Uncharacterized protein E02H1.5 (E02H1.5) in Caenorhabditis elegans

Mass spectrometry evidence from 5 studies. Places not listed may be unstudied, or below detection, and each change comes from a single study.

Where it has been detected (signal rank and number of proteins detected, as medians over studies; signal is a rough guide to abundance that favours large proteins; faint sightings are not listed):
* L4 larva	#3800 of 6000 (1 study)
* whole body	#3500 of 5200 (3 studies, 3300 to 3600)
* whole animal	#3900 of 6000 (1 study)